# Differentiated versus stem cells in human colon organoids grown in vitro (1 to 188 of 1133)

Human colon organoids grown from adult stem cells contain both proliferating stem cells and cells that have started to mature toward absorptive or secretory fates. The two populations were recognized by AI-guided image classification, cut out by laser microdissection and compared by mass spectrometry.

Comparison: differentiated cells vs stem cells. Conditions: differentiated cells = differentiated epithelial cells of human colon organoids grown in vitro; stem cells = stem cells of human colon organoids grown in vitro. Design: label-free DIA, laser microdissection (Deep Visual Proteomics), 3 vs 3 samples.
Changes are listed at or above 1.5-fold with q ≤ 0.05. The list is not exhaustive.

Of 7246 proteins tested, 709 were higher and 424 lower in “differentiated cells” than in “stem cells”.

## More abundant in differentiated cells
- Cadherin-related family member 2 (CDHR2) [Q9BYE9]	8.7x
- Cell adhesion molecule CEACAM7 (CEACAM7) [Q14002]	7.8x
- Natural resistance-associated macrophage protein 2 (SLC11A2) [P49281]	7.7x
- Cell adhesion molecule CEACAM1 (CEACAM1) [P13688]	7.3x
- Syntenin-2 (SDCBP2) [Q9H190]	7.2x
- Aldo-keto reductase family 1 member B10 (AKR1B10) [O60218]	7x
- Cocaine esterase (CES2) [O00748]	6.9x
- Breast carcinoma-amplified sequence 1 (BCAS1) [O75363]	6.6x
- 17-beta-hydroxysteroid dehydrogenase type 2 (HSD17B2) [P37059]	6.6x
- Scinderin (SCIN) [Q9Y6U3]	6.5x
- Sodium- and chloride-dependent creatine transporter 1 (SLC6A8) [P48029]	5.9x
- Phosphoenolpyruvate carboxykinase, cytosolic [GTP] (PCK1) [P35558]	5.8x
- Cell adhesion molecule CEACAM5 (CEACAM5) [P06731]	5.6x
- Sulfotransferase 1B1 (SULT1B1) [O43704]	5.6x
- Keratin, type I cytoskeletal 20 (KRT20) [P35900]	5.5x
- Sulfotransferase 1A3 (SULT1A3/SULT1A4) [P0DMM9]	5.4x
- Ras GTPase-activating-like protein IQGAP2 (IQGAP2) [Q13576]	5.2x
- Ribonuclease 7 (RNASE7) [Q9H1E1]	5.1x
- Collagen alpha-1(XVII) chain (COL17A1) [Q9UMD9]	5.1x
- Fatty acid-binding protein, liver (FABP1) [P07148]	5x
- Sphingomyelin phosphodiesterase 3 (SMPD3) [Q9NY59]	5x
- Zymogen granule membrane protein 16 (ZG16) [O60844]	4.8x
- Protein S100-P (S100P) [P25815]	4.8x
- Mucin-5AC (MUC5AC) [P98088]	4.8x
- Normal mucosa of esophagus-specific gene 1 protein (NMES1) [Q9C002]	4.6x
- Carbonic anhydrase 2 (CA2) [P00918]	4.6x
- Neural cell adhesion molecule L1 (L1CAM) [P32004]	4.4x
- Protein NDRG1 (NDRG1) [Q92597]	4.4x
- Galectin-1 (LGALS1) [P09382]	4.2x
- Alcohol dehydrogenase 1C (ADH1C) [P00326]	4.1x
- Creatine kinase B-type (CKB) [P12277]	4.1x
- Beta-1,3-galactosyltransferase 5 (B3GALT5) [Q9Y2C3]	4x
- Starch-binding domain-containing protein 1 (STBD1) [O95210]	4x
- Adiponectin receptor protein 2 (ADIPOR2) [Q86V24]	4x
- Afadin- and alpha-actinin-binding protein (SSX2IP) [Q9Y2D8]	4x
- Creatine kinase M-type (CKM) [P06732]	3.9x
- Procollagen-lysine,2-oxoglutarate 5-dioxygenase 2 (PLOD2) [O00469]	3.9x
- Transmembrane protein 45B (TMEM45B) [Q96B21]	3.8x
- Cathepsin S (CTSS) [P25774]	3.7x
- Methylsterol monooxygenase 1 (MSMO1) [Q15800]	3.7x
- Heme oxygenase 1 (HMOX1) [P09601]	3.7x
- Calcineurin B homologous protein 2 (CHP2) [O43745]	3.7x
- Monocarboxylate transporter 4 (SLC16A3) [O15427]	3.7x
- A-kinase anchor protein 7 isoforms alpha and beta (AKAP7) [O43687]	3.7x
- Acetyl-coenzyme A synthetase, cytoplasmic (ACSS2) [Q9NR19]	3.7x
- Phenazine biosynthesis-like domain-containing protein (PBLD) [P30039]	3.7x
- ERO1-like protein alpha (ERO1A) [Q96HE7]	3.7x
- Hephaestin (HEPH) [Q9BQS7]	3.5x
- Mucin-13 (MUC13) [Q9H3R2]	3.5x
- Prolyl 4-hydroxylase subunit alpha-2 (P4HA2) [O15460]	3.5x
- Phosphoprotein associated with glycosphingolipid-enriched microdomains 1 (PAG1) [Q9NWQ8]	3.4x
- 5-aminolevulinate synthase, non-specific, mitochondrial (ALAS1) [P13196]	3.4x
- Transmembrane protein 92 (TMEM92) [Q6UXU6]	3.4x
- Nuclear factor interleukin-3-regulated protein (NFIL3) [Q16649]	3.3x
- Argininosuccinate synthase (ASS1) [P00966]	3.3x
- Krueppel-like factor 4 (KLF4) [O43474]	3.3x
- UDP-N-acetylglucosamine transporter (SLC35A3) [Q9Y2D2]	3.2x
- Rho-related GTP-binding protein RhoF (RHOF) [Q9HBH0]	3.2x
- Bcl-2-like protein 15 (BCL2L15) [Q5TBC7]	3.1x
- 2-acylglycerol O-acyltransferase 2 (MOGAT2) [Q3SYC2]	3.1x
- Protein lifeguard 3 (TMBIM1) [Q969X1]	3.1x
- Cystatin-SA (CST2) [P09228]	3.1x
- Squalene monooxygenase (SQLE) [Q14534]	3.1x
- Lathosterol oxidase (SC5D) [O75845]	3x
- Dual oxidase 2 (DUOX2) [Q9NRD8]	3x
- Ankyrin repeat and SOCS box protein 15 (ASB15) [Q8WXK1]	3x
- Prolyl 4-hydroxylase subunit alpha-1 (P4HA1) [P13674]	2.9x
- Sulfate transporter (SLC26A2) [P50443]	2.9x
- Endothelin-converting enzyme 1 (ECE1) [P42892]	2.9x
- Coronin-2A (CORO2A) [Q92828]	2.9x
- Solute carrier organic anion transporter family member 2B1 (SLCO2B1) [O94956]	2.9x
- Scavenger receptor cysteine-rich domain-containing protein DMBT1 (DMBT1) [Q9UGM3]	2.9x
- Apolipoprotein B receptor (APOBR) [Q0VD83]	2.8x
- Fatty acid 2-hydroxylase (FA2H) [Q7L5A8]	2.8x
- PGAP2-interacting protein (CWH43) [Q9H720]	2.8x
- 3-hydroxyanthranilate 3,4-dioxygenase (HAAO) [P46952]	2.8x
- Beta-1,3-galactosyl-O-glycosyl-glycoprotein beta-1,6-N-acetylglucosaminyltransferase 3 (GCNT3) [O95395]	2.8x
- Chloride intracellular channel protein 3 (CLIC3) [O95833]	2.8x
- Na(+)/H(+) exchange regulatory cofactor NHE-RF1 (NHERF1) [O14745]	2.8x
- Probable D-lactate dehydrogenase, mitochondrial (LDHD) [Q86WU2]	2.8x
- Cytoplasmic polyadenylation element-binding protein 2 (CPEB2) [Q7Z5Q1]	2.8x
- UTP--glucose-1-phosphate uridylyltransferase (UGP2) [Q16851]	2.7x
- Receptor-type tyrosine-protein phosphatase H (PTPRH) [Q9HD43]	2.7x
- Protein phosphatase 1 regulatory subunit 3G (PPP1R3G) [B7ZBB8]	2.7x
- Diphosphomevalonate decarboxylase (MVD) [P53602]	2.7x
- Regenerating islet-derived protein 4 (REG4) [Q9BYZ8]	2.7x
- 3-beta-hydroxysteroid-Delta(8),Delta(7)-isomerase (EBP) [Q15125]	2.7x
- Interleukin-18 (IL18) [Q14116]	2.7x
- Beta/gamma crystallin domain-containing protein 2 (CRYBG2) [Q8N1P7]	2.7x
- Protein-arginine deiminase type-2 (PADI2) [Q9Y2J8]	2.6x
- Tetratricopeptide repeat protein 7B (TTC7B) [Q86TV6]	2.6x
- Major vault protein (MVP) [Q14764]	2.6x
- Metal transporter CNNM4 (CNNM4) [Q6P4Q7]	2.6x
- Meprin A subunit alpha (MEP1A) [Q16819]	2.6x

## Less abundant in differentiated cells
- Carbonic anhydrase 1 (CA1) [P00915]	9x
- Tubulin beta-2B chain (TUBB2B) [Q9BVA1]	8.4x
- Aquaporin-5 (AQP5) [P55064]	6.5x
- Annexin A6 (ANXA6) [P08133]	6x
- Collagen alpha-1(XVIII) chain (COL18A1) [P39060]	5.9x
- Claudin-2 (CLDN2) [P57739]	5.8x
- Inactive tyrosine-protein kinase 7 (PTK7) [Q13308]	5.5x
- Cytochrome c oxidase subunit NDUFA4 (NDUFA4) [O00483]	5.3x
- Fascin (FSCN1) [Q16658]	5.1x
- Amine oxidase [flavin-containing] B (MAOB) [P27338]	4.9x
- Drebrin (DBN1) [Q16643]	4.6x
- Moesin (MSN) [P26038]	4.1x
- Calpain-6 (CAPN6) [Q9Y6Q1]	4x
- Cyclin-dependent kinase inhibitor 1C (CDKN1C) [P49918]	3.7x
- Ephrin type-B receptor 3 (EPHB3) [P54753]	3.7x
- Cytochrome P450 4X1 (CYP4X1) [Q8N118]	3.6x
- Cell adhesion molecule 1 (CADM1) [Q9BY67]	3.6x
- Biotinidase (BTD) [P43251]	3.6x
- SPARC-related modular calcium-binding protein 2 (SMOC2) [Q9H3U7]	3.3x
- Coronin-1A (CORO1A) [P31146]	3.2x
- E3 SUMO-protein ligase PIAS1 (PIAS1) [O75925]	3.1x
- Coordinator of PRMT5 and differentiation stimulator (COPRS) [Q9NQ92]	3.1x
- Mitogen-activated protein kinase kinase kinase 20 (MAP3K20) [Q9NYL2]	3x
- Tyrosine-protein kinase Lck (LCK) [P06239]	2.9x
- Stearoyl-CoA desaturase 5 (SCD5) [Q86SK9]	2.8x
- Aminopeptidase N (ANPEP) [P15144]	2.8x
- Leucine-rich repeat-containing G-protein coupled receptor 5 (LGR5) [O75473]	2.8x
- Coatomer subunit zeta-2 (COPZ2) [Q9P299]	2.8x
- Motor neuron and pancreas homeobox protein 1 (MNX1) [P50219]	2.7x
- Cyclin-dependent kinase 6 (CDK6) [Q00534]	2.7x
- Protein phosphatase 1H (PPM1H) [Q9ULR3]	2.6x
- TP53-binding protein 1 (TP53BP1) [Q12888]	2.6x
- Wolframin (WFS1) [O76024]	2.6x
- Glycine dehydrogenase (decarboxylating), mitochondrial (GLDC) [P23378]	2.6x
- Noggin (NOG) [Q13253]	2.6x
- Vascular endothelial growth factor receptor 3 (FLT4) [P35916]	2.6x
- Calcineurin B homologous protein 3 (TESC) [Q96BS2]	2.6x
- Dual specificity protein kinase TTK (TTK) [P33981]	2.5x
- Centrosomal protein of 41 kDa (CEP41) [Q9BYV8]	2.5x
- DNA topoisomerase 2-alpha (TOP2A) [P11388]	2.5x
- Filamin-A (FLNA) [P21333]	2.4x
- TNF receptor-associated factor 5 (TRAF5) [O00463]	2.4x
- Protein kinase C and casein kinase substrate in neurons protein 3 (PACSIN3) [Q9UKS6]	2.4x
- Paladin (PALD1) [Q9ULE6]	2.4x
- Lysine-specific demethylase 5A (KDM5A) [P29375]	2.4x
- High mobility group protein HMGI-C (HMGA2) [P52926]	2.4x
- Neuronal cell adhesion molecule (NRCAM) [Q92823]	2.4x
- Lymphoid-specific helicase (HELLS) [Q9NRZ9]	2.4x
- E3 ubiquitin-protein ligase UHRF1 (UHRF1) [Q96T88]	2.4x
- Inactive tyrosine-protein kinase transmembrane receptor ROR1 (ROR1) [Q01973]	2.4x
- Zinc finger protein 219 (ZNF219) [Q9P2Y4]	2.3x
- Myelin expression factor 2 (MYEF2) [Q9P2K5]	2.3x
- LIM and cysteine-rich domains protein 1 (LMCD1) [Q9NZU5]	2.3x
- Tubulin beta-2A chain (TUBB2A) [Q13885]	2.3x
- Homeobox protein Hox-B9 (HOXB9) [P17482]	2.3x
- GMP reductase 1 (GMPR) [P36959]	2.3x
- Actin filament-associated protein 1-like 2 (AFAP1L2) [Q8N4X5]	2.2x
- Homer protein homolog 3 (HOMER3) [Q9NSC5]	2.2x
- Sodium- and chloride-dependent taurine transporter (SLC6A6) [P31641]	2.2x
- Proliferation marker protein Ki-67 (MKI67) [P46013]	2.2x
- DNA (cytosine-5)-methyltransferase 1 (DNMT1) [P26358]	2.2x
- REST corepressor 2 (RCOR2) [Q8IZ40]	2.2x
- Coiled-coil domain-containing protein 9B (CCDC9B) [Q6ZUT6]	2.2x
- Tensin-4 (TNS4) [Q8IZW8]	2.2x
- von Willebrand factor A domain-containing protein 2 (VWA2) [Q5GFL6]	2.2x
- Unconventional myosin-X (MYO10) [Q9HD67]	2.2x
- Ribonucleoside-diphosphate reductase large subunit (RRM1) [P23921]	2.1x
- Carbonic anhydrase-related protein (CA8) [P35219]	2.1x
- Mapk-regulated corepressor-interacting protein 1 (MCRIP1) [C9JLW8]	2.1x
- Transcription factor SOX-9 (SOX9) [P48436]	2.1x
- 18S rRNA (guanine-N(7))-methyltransferase (BUD23) [O43709]	2.1x
- SWI/SNF-related matrix-associated actin-dependent regulator of chromatin subfamily A member 1 (SMARCA1) [P28370]	2.1x
- Sorbin and SH3 domain-containing protein 2 (SORBS2) [O94875]	2.1x
- Kinetochore protein NDC80 homolog (NDC80) [O14777]	2.1x
- Cyclin-dependent kinase 4 (CDK4) [P11802]	2.1x
- Protein C-ets-2 (ETS2) [P15036]	2.1x
- E3 SUMO-protein ligase ZBED1 (ZBED1) [O96006]	2.1x
- 1-phosphatidylinositol 4,5-bisphosphate phosphodiesterase beta-4 (PLCB4) [Q15147]	2.1x
- Cyclin-dependent kinase 1 (CDK1) [P06493]	2.1x
- Proliferating cell nuclear antigen (PCNA) [P12004]	2.1x
- Non-histone chromosomal protein HMG-17 (HMGN2) [P05204]	2.1x
- Glutathione S-transferase A4 (GSTA4) [O15217]	2.1x
- Neprilysin (MME) [P08473]	2.1x
- Stathmin (STMN1) [P16949]	2.1x
- Cilia- and flagella-associated protein 410 (CFAP410) [O43822]	2x
- Ganglioside-induced differentiation-associated protein 1 (GDAP1) [Q8TB36]	2x
- Extracellular superoxide dismutase [Cu-Zn] (SOD3) [P08294]	2x
- Nucleoredoxin (NXN) [Q6DKJ4]	2x
- Cell division cycle protein 20 homolog (CDC20) [Q12834]	2x
- Nucleolar and spindle-associated protein 1 (NUSAP1) [Q9BXS6]	2x
- Glutamine synthetase (GLUL) [P15104]	2x
- UBX domain-containing protein 2A (UBXN2A) [P68543]	2x
- Cadherin-3 (CDH3) [P22223]	2x
- Histone chaperone ASF1A (ASF1A) [Q9Y294]	2x

Apical brush-border and colonocyte proteins, including CDHR2, the CEACAM family, KRT20, FABP1 and sulfotransferases, are higher in differentiated cells. The stem-cell receptor LGR5, EPHB3 and CDK4 are higher in stem cells. Carbonic anhydrase 1, a typical colonocyte enzyme in tissue, is instead lower in the differentiated organoid cells.